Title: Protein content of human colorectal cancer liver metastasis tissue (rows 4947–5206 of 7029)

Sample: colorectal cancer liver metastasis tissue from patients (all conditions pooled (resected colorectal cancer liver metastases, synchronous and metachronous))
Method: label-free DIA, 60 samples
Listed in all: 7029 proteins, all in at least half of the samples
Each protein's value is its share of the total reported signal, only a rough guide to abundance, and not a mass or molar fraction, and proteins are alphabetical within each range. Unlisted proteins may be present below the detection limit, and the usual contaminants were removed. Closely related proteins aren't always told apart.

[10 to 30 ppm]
Target of Nesh-SH3 (ABI3BP); Activator of basal transcription 1 (ABT1); N-acyl-aromatic-L-amino acid amidohydrolase (carboxylate-forming) (ACY3); Disintegrin and metalloproteinase domain-containing protein 17 (ADAM17); Adipogenesis regulatory factor (ADIRF); ADP-ribosylhydrolase ARH1 (ADPRH); Arf-GAP domain and FG repeat-containing protein 2 (AGFG2); A-kinase anchor protein 8-like (AKAP8L); AKT-interacting protein (AKTIP); Retinaldehyde dehydrogenase 3 (ALDH1A3); Dol-P-Glc:Glc(2)Man(9)GlcNAc(2)-PP-Dol alpha-1,2-glucosyltransferase (ALG10/ALG10B).
Dolichyl pyrophosphate Glc1Man9GlcNAc2 alpha-1,3-glucosyltransferase (ALG8); Anthrax toxin receptor 2 (ANTXR2); Arfaptin-2 (ARFIP2); Rho GTPase-activating protein 26 (ARHGAP26); Rho guanine nucleotide exchange factor 5 (ARHGEF5); E3 ubiquitin-protein ligase ARIH2 (ARIH2); Splicing regulator ARVCF (ARVCF); Activating signal cointegrator 1 complex subunit 1 (ASCC1); Histone chaperone ASF1A (ASF1A); Cyclic AMP-dependent transcription factor ATF-2 (ATF2); Phospholipid-transporting ATPase IA (ATP8A1).
Ataxin-2 (ATXN2); Gamma-butyrobetaine dioxygenase (BBOX1); Cholinesterase (BCHE); BET1-like protein (BET1L); Glycoprotein-N-acetylgalactosamine 3-beta-galactosyltransferase 1 (C1GALT1); UPF0669 protein C6orf120 (C6orf120); UPF0415 protein C7orf25 (C7orf25); Calcium/calmodulin-dependent protein kinase type 1D (CAMK1D); Caveolin-2 (CAV2); Coiled-coil and C2 domain-containing protein 1B (CC2D1B); Coiled-coil domain-containing protein 25 (CCDC25).
Coiled-coil domain-containing protein 33 (CCDC33); Coiled-coil domain-containing protein 86 (CCDC86); Cerebral cavernous malformations 2 protein (CCM2); CD177 antigen (CD177); Rab proteins geranylgeranyltransferase component A 1 (CHM); Inhibitor of nuclear factor kappa-B kinase subunit alpha (CHUK); Cytosolic iron-sulfur assembly component 2B (CIAO2B); Bis(monoacylglycero)phosphate synthase CLN5 (CLN5); COMM domain-containing protein 1 (COMMD1); COMM domain-containing protein 2 (COMMD2); COMM domain-containing protein 3 (COMMD3).
Cytochrome c oxidase assembly protein COX11, mitochondrial (COX11); CTTNBP2 N-terminal-like protein (CTTNBP2NL); Cytoplasmic tRNA 2-thiolation protein 1 (CTU1); Ubiquitin carboxyl-terminal hydrolase CYLD (CYLD); Cytochrome P450 1A2 (CYP1A2); Cytochrome P450 4F12 (CYP4F12); Diacylglycerol lipase-beta (DAGLB); DDB1- and CUL4-associated factor 11 (DCAF11); DDB1- and CUL4-associated factor 13 (DCAF13); Sphingolipid delta(4)-desaturase DES1 (DEGS1); DENN domain-containing protein 2B (DENND2B).
DENN domain-containing protein 2D (DENND2D); Dynein axonemal assembly factor 10 (DNAAF10); Dynamin-1 (DNM1); Deoxynucleotidyltransferase terminal-interacting protein 2 (DNTTIP2); Docking protein 3 (DOK3); Dolichyldiphosphatase 1 (DOLPP1); UDP-N-acetylglucosamine--dolichyl-phosphate N-acetylglucosaminephosphotransferase (DPAGT1); Dual specificity protein phosphatase 12 (DUSP12); Dual specificity tyrosine-phosphorylation-regulated kinase 1A (DYRK1A); Egl nine homolog 1 (EGLN1); Engulfment and cell motility protein 3 (ELMO3).
Elongin-A (ELOA); Mitochondrial enolase superfamily member 1 (ENOSF1); Ectonucleotide pyrophosphatase/phosphodiesterase family member 1 (ENPP1); Ectonucleoside triphosphate diphosphohydrolase 6 (ENTPD6); Histone acetyltransferase p300 (EP300); EPM2A-interacting protein 1 (EPM2AIP1); GTPase Era, mitochondrial (ERAL1); Envoplakin (EVPL); FAS-associated death domain protein (FADD); Protein FAM136A (FAM136A); FERM, ARHGEF and pleckstrin domain-containing protein 2 (FARP2).
Ficolin-2 (FCN2); FYVE, RhoGEF and PH domain-containing protein 3 (FGD3); Protein FMC1 homolog (FMC1); Tyrosine-protein kinase FRK (FRK); Polypeptide N-acetylgalactosaminyltransferase 5 (GALNT5); Polypeptide N-acetylgalactosaminyltransferase 6 (GALNT6); Gigaxonin (GAN); Transcriptional repressor p66-beta (GATAD2B); Geranylgeranyl pyrophosphate synthase (GGPS1); mRNA export factor GLE1 (GLE1); Glycolipid transfer protein (GLTP).
GPALPP motifs-containing protein 1 (GPALPP1); Glutathione peroxidase 7 (GPX7); Glutathione S-transferase theta-2 (GSTT2/GSTT2B); GTP-binding protein 10 (GTPBP10); Guanylyl cyclase C (GUCY2C); Translation factor GUF1, mitochondrial (GUF1); HCLS1-associated protein X-1 (HAX1); 5'-deoxynucleotidase HDDC2 (HDDC2); HEAT repeat-containing protein 5B (HEATR5B); 3'-5' exoribonuclease HELZ2 (HELZ2); HSPB1-associated protein 1 (HSPBAP1).
Interferon-induced protein with tetratricopeptide repeats 2 (IFIT2); Immunoglobulin kappa variable 6-21 (IGKV6-21); Interleukin-1 receptor accessory protein (IL1RAP); Inositol polyphosphate 4-phosphatase type II (INPP4B); Probable E3 ubiquitin-protein ligase IRF2BPL (IRF2BPL); Interferon regulatory factor 6 (IRF6); Integrin alpha-IIb (ITGA2B); Influenza virus NS1A-binding protein (IVNS1ABP); Protein JTB (JTB); Histone acetyltransferase KAT7 (KAT7); E3 ubiquitin-protein ligase KCMF1 (KCMF1).
Lysine-specific demethylase 2B (KDM2B); Kelch-like ECH-associated protein 1 (KEAP1); Uncharacterized protein KIAA0930 (KIAA0930); Uncharacterized protein KIAA1671 (KIAA1671); Kinesin-like protein KIF13A (KIF13A); Kinesin-like protein KIF23 (KIF23); Laminin subunit gamma-3 (LAMC3); La-related protein 4 (LARP4); Low-density lipoprotein receptor (LDLR); Galectin-related protein (LGALSL); DNA ligase 1 (LIG1).
Lipase maturation factor 1 (LMF1); Protein LSM14 homolog B (LSM14B); Complex III assembly factor LYRM7 (LYRM7); Mucosa-associated lymphoid tissue lymphoma translocation protein 1 (MALT1); Microtubule-associated protein 1A (MAP1A); Melanotransferrin (MELTF); Menin (MEN1); Ribosome assembly protein METTL17, mitochondrial (METTL17); N(6)-adenosine-methyltransferase catalytic subunit METTL3 (METTL3); Mitochondrial genome maintenance exonuclease 1 (MGME1); MICAL-like protein 1 (MICALL1).
MICAL-like protein 2 (MICALL2); Mesoderm induction early response protein 1 (MIER1); Proliferation marker protein Ki-67 (MKI67); Neprilysin (MME); Multimerin-2 (MMRN2); MAGUK p55 subfamily member 7 (MPP7); Mitochondrial inner membrane protein Mpv17 (MPV17); rRNA methyltransferase 1, mitochondrial (MRM1); Small ribosomal subunit protein uS12m (MRPS12); Protein misato homolog 1 (MSTO1); Unconventional myosin-Va (MYO5A).
Protein NCBP2AS2 (NCBP2AS2); Nuclear cap-binding protein subunit 3 (NCBP3); Nuclear factor of activated T-cells, cytoplasmic 2 (NFATC2); Nuclear factor 1 B-type (NFIB); Non-homologous end-joining factor 1 (NHEJ1); NF-kappa-B inhibitor-interacting Ras-like protein 2 (NKIRAS2); Nicotinamide/nicotinic acid mononucleotide adenylyltransferase 3 (NMNAT3); Nicotinamide riboside kinase 1 (NMRK1); Glycylpeptide N-tetradecanoyltransferase 2 (NMT2); Nucleolar protein 10 (NOL10); Nucleolar MIF4G domain-containing protein 1 (NOM1).
Nucleolar protein 16 (NOP16); Nucleoplasmin-3 (NPM3); 5-cytosine rRNA methyltransferase NSUN4 (NSUN4); Protein N-terminal asparagine amidohydrolase (NTAN1); Endonuclease III-like protein 1 (NTHL1); ORM1-like protein 1 (ORMDL1); OTU domain-containing protein 4 (OTUD4); Deubiquitinase OTUD6B (OTUD6B); Protein polybromo-1 (PBRM1); [Pyruvate dehydrogenase (acetyl-transferring)] kinase isozyme 2, mitochondrial (PDK2); Peroxisomal targeting signal 1 receptor (PEX5).
Histone lysine demethylase PHF8 (PHF8); PHD and RING finger domain-containing protein 1 (PHRF1); PIH1 domain-containing protein 1 (PIH1D1); 1-phosphatidylinositol 4,5-bisphosphate phosphodiesterase beta-2 (PLCB2); Pleckstrin-2 (PLEK2); Pleckstrin homology domain-containing family A member 5 (PLEKHA5); DNA polymerase beta (POLB); DNA polymerase delta subunit 2 (POLD2); DNA-directed RNA polymerase I subunit RPA2 (POLR1B); DNA-directed RNA polymerase I subunit RPA49 (POLR1E); DNA-directed RNA polymerases I, II, and III subunit RPABC2 (POLR2F).
Liprin-beta-2 (PPFIBP2); Protein phosphatase 1 regulatory subunit 14A (PPP1R14A); Protein phosphatase 1 regulatory subunit 21 (PPP1R21); Serine/threonine-protein phosphatase 2B catalytic subunit beta isoform (PPP3CB); PML-RARA-regulated adapter molecule 1 (PRAM1); Phosphatidylinositol 3,4,5-trisphosphate-dependent Rac exchanger 1 protein (PREX1); 5'-AMP-activated protein kinase subunit beta-2 (PRKAB2); PSME3-interacting protein (PSME3IP1); Phosphatidylserine synthase 2 (PTDSS2); Phosphatidylinositol 3,4,5-trisphosphate 3-phosphatase and dual-specificity protein phosphatase PTEN (PTEN); Protein tyrosine phosphatase type IVA 2 (PTP4A2).
Poliovirus receptor (PVR); Prenylated Rab acceptor protein 1 (RABAC1); Rab5 GDP/GTP exchange factor (RABGEF1); MHC class II regulatory factor RFX1 (RFX1); Regulator of G-protein signaling 14 (RGS14); Regulator of microtubule dynamics protein 2 (RMDN2); Ribonuclease P protein subunit p38 (RPP38); Replication termination factor 2 (RTF2); RWD domain-containing protein 1 (RWDD1); Retinoic acid receptor RXR-beta (RXRB); Thialysine N-epsilon-acetyltransferase (SAT2).
Secernin-3 (SCRN3); Protein SDA1 homolog (SDAD1); Sentrin-specific protease 3 (SENP3); Protein Shroom2 (SHROOM2); Nucleotide exchange factor SIL1 (SIL1); Solute carrier family 12 member 4 (SLC12A4); Solute carrier family 15 member 4 (SLC15A4); Solute carrier family 22 member 3 (SLC22A3); Kanadaptin (SLC4A1AP); Sodium-dependent multivitamin transporter (SLC5A6); High affinity cationic amino acid transporter 1 (SLC7A1).
Essential MCU regulator, mitochondrial (SMDT1); Sorting nexin-7 (SNX7); Sterol O-acyltransferase 1 (SOAT1); Sperm-associated antigen 7 (SPAG7); Spartin (SPART); Spermatogenesis-associated protein 13 (SPATA13/ARHGEF9/ARHGEF4); Cytospin-A (SPECC1L); 28S rRNA (uridine-N(3))-methyltransferase (SPOUT1); Beta-galactoside alpha-2,6-sialyltransferase 1 (ST6GAL1); Syntaxin-binding protein 1 (STXBP1); SURP and G-patch domain-containing protein 1 (SUGP1).
SURP and G-patch domain-containing protein 2 (SUGP2); Synaptojanin-2 (SYNJ2); tRNA (guanosine(18)-2'-O)-methyltransferase TARBP1 (TARBP1); TBC1 domain family member 10B (TBC1D10B); Ribosome quality control complex subunit TCF25 (TCF25); Transforming growth factor-beta receptor-associated protein 1 (TGFBRAP1); Mitochondrial import inner membrane translocase subunit Tim21 (TIMM21); Tight junction-associated protein 1 (TJAP1); Translation machinery-associated protein 16 (TMA16); Transmembrane protein 104 (TMEM104); Transmembrane protein 128 (TMEM128).
Transmembrane protein 208 (TMEM208); Tumor necrosis factor alpha-induced protein 8 (TNFAIP8); Trafficking protein particle complex subunit 12 (TRAPPC12); Tripartite motif-containing protein 29 (TRIM29); E3 ubiquitin-protein ligase TRIM38 (TRIM38); Thyroid receptor-interacting protein 11 (TRIP11); tRNA (guanine(26)-N(2))-dimethyltransferase (TRMT1); Transient receptor potential cation channel subfamily V member 2 (TRPV2); Tuberin (TSC2); TSC22 domain family protein 2 (TSC22D2); TSC22 domain family protein 4 (TSC22D4).
Tetraspanin-31 (TSPAN31/TSPAN13); Testis-specific Y-encoded protein 1 (TSPY1/TSPY4/TSPY3/…); Tetratricopeptide repeat protein 9C (TTC9C); Thioredoxin domain-containing protein 9 (TXNDC9); Ubiquitin-associated domain-containing protein 1 (UBAC1); Ubiquitin-conjugating enzyme E2 Q1 (UBE2Q1); Upstream-binding protein 1 (UBP1); E3 ubiquitin-protein ligase UBR1 (UBR1); UDP-glucuronosyltransferase 1A8 (UGT1A8/UGT1A7/UGT1A9); Vacuolar protein sorting-associated protein 41 homolog (VPS41); Vacuolar protein sorting-associated protein 53 homolog (VPS53).
tRNA (guanine-N(7)-)-methyltransferase non-catalytic subunit WDR4 (WDR4); WD repeat-containing protein 55 (WDR55); WD repeat domain phosphoinositide-interacting protein 1 (WIPI1); Protein YIPF5 (YIPF5); Protein yippee-like 5 (YPEL5); YTH domain-containing family protein 1 (YTHDF1); Zinc finger FYVE domain-containing protein 16 (ZFYVE16).